Title: Partner of Y14 and mago (pym1), Danio rerio [Q6PH11]

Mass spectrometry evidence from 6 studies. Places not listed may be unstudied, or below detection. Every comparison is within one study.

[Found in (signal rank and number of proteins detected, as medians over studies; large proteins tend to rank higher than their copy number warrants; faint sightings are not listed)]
retina; rank 330 of 1300 (1 study)
brain; rank 470 of 800 (1 study)
embryo; rank 1800 of 7700 (1 study)
liver; rank 1900 of 5200 (1 study)
larval trunk; rank 2100 of 5700 (1 study)
atrium; rank 2800 of 5300 (1 study)
ventricle; rank 2700 of 5000 (1 study)